Factor Interacting with Poly(A) Polymerase (fipp-1), Caenorhabditis elegans

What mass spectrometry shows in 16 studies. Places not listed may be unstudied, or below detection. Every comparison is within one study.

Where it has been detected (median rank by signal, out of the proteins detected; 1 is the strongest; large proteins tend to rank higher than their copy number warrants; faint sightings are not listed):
- gonad: rank 1500 of 2500 (1 study)
- whole organism: rank 2100 of 4500 (5 studies, 2000 to 2600)
- whole body: rank 2800 of 5100 (4 studies, 2300 to 3300)
- whole animal: rank 3100 of 5500 (2 studies, 3000 to 3200)
- young adult: rank 3700 of 5400 (1 study)

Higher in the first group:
- whole L1 larvae of Caenorhabditis elegans (wild type N2) | UV-B (60 mJ/cm2, 6 h) vs mock treatment | 1.5-fold (n=5)
- whole L1 larvae of Caenorhabditis elegans lin-52(n771) mutants | UV-B (60 mJ/cm2, 6 h) vs mock treatment | 1.6-fold (n=5)
- soluble fraction of lysate from non-synchronized hsp-17 deletion Caenorhabditis elegans heated at 37 °C | added Hsp17 vs no added chaperone | 1.6-fold (n=4)
- soluble fraction of lysate from non-synchronized hsp-17 deletion Caenorhabditis elegans heated at 37 °C | added Sip1 vs no added chaperone | 1.7-fold (n=4)
- whole adult C. elegans worms | day 5 vs day 1 of adulthood, wild type | 2.2-fold (n=4)

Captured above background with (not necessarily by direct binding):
- streptavidin pull-downs of biotinylated proteins from whole Caenorhabditis elegans animals | DAF-16::TurboID pull-down in daf-2(e1370) vs control line pull-down | quantified only in DAF-16 daf-2 (n=3)

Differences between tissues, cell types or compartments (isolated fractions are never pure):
- Caenorhabditis elegans | gonad vs intestine, tissue pooled from five worms | 3-fold higher (n=4)